# RpS13 Small ribosomal subunit protein uS15, Drosophila melanogaster

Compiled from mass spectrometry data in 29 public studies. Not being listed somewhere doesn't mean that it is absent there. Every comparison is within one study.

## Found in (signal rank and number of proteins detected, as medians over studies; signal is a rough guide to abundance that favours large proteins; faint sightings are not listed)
- prepupa	rank 91 of 6900 (1 study)
- testis	rank 85 of 5700 (1 study)
- male accessory gland	rank 84 of 1500 (1 study)
- larva	rank 170 of 5100 (2 studies, 140 to 200)
- S2 cells	rank 110 of 1400 (1 study)
- S2 cells (Drosophila melanogaster with Cricket paralysis virus)	rank 98 of 750 (2 studies, 56 to 140)
- S2R+ cells	rank 240 of 4200 (1 study)
- whole body	rank 270 of 3100 (3 studies, 220 to 420)
- flight muscle	rank 380 of 2200 (1 study)
- head	rank 550 of 4600 (4 studies, 150 to 1300)
- midgut	rank 430 of 1900 (2 studies, 420 to 440)
- female reproductive tract	rank 420 of 1700 (1 study)
- trachea	rank 310 of 700 (1 study)
- preblastoderm embryo extract	rank 760 of 2500 (1 study)
- embryo	rank 690 of 1600 (1 study)

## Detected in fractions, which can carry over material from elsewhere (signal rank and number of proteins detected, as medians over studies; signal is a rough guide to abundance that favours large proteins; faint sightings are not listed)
- L2-4 cells, soluble nuclear extract	rank 49 of 3800 (1 study)
- L2-4 cells, membranes	rank 65 of 3900 (1 study)
- L2-4 cells, final pellet	rank 65 of 3300 (1 study)
- embryo, nucleus	rank 70 of 3600 (1 study)
- L2-4 cells, cytoplasm	rank 72 of 3300 (1 study)
- L2-4 cells, chromatin	rank 98 of 3400 (1 study)
- embryo, nuclear matrix	rank 74 of 1300 (1 study)
- S2 cells, lipid droplets	rank 140 of 4100 (1 study)
- Kc167 cells, nucleus	rank 290 of 3600 (1 study)
- brain, mitochondria	rank 250 of 2000 (1 study)

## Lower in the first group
- P. entomophila infection (16 h) vs uninfected, in dissected guts of adult female Drosophila melanogaster: 1.9-fold (n=5)
- salm knockdown vs wild type, in indirect flight muscles of adult Drosophila melanogaster: 2.7-fold (n=2)

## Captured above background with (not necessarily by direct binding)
- Golgi Mgat2-TurboID vs cytosolic V5-TurboID labeling, in NeutrAvidin pull-downs of biotinylated proteins from fat body of Drosophila melanogaster larvae 6 h after wing imaginal disc ablation: 3.6-fold (n=3)
- ER BirA*G3-ER vs cytosolic V5-TurboID labeling, in NeutrAvidin pull-downs of biotinylated proteins from fat body of Drosophila melanogaster larvae 6 h after wing imaginal disc ablation: 2.5-fold (n=3)
- Golgi Mgat2-TurboID vs cytosolic V5-TurboID labeling, in NeutrAvidin pull-downs of biotinylated proteins from fat body of Drosophila melanogaster larvae 0 h after wing imaginal disc ablation: 3.3-fold (n=3)
- ER BirA*G3-ER vs cytosolic V5-TurboID labeling, in NeutrAvidin pull-downs of biotinylated proteins from fat body of Drosophila melanogaster larvae 0 h after wing imaginal disc ablation: 3.1-fold (n=3)
- SmD3::HA pull-down vs no-tag control, in anti-HA pull-downs from wing imaginal discs of third-instar Drosophila melanogaster larvae: 2.4-fold (n=4)

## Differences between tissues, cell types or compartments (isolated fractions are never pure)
- jump muscle vs flight muscle, in Drosophila melanogaster: 2.2-fold lower (n=2)

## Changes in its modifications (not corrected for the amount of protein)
- K34 SUMOylation (diGly remnant on lysine) (Q03334): 6xHis-SUMO-TR pull-down vs wild-type control pull-down, in ovaries of adult Drosophila melanogaster, Ni-affinity purified and K-GG enriched: quantified only in His-SUMO (n=3)